## DG 16:0_20:1

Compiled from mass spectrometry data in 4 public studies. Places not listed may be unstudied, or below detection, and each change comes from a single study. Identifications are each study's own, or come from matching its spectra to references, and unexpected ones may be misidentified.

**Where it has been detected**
- tongue (Homo sapiens) [1 study]
- MIA PaCa-2 cells (Homo sapiens) [1 study]
- ear skin (Mus musculus) [1 study]
- skeletal muscle (Mus musculus) [1 study]
- liver (Mus musculus) [1 study]
- liver tumor (Mus musculus) [1 study]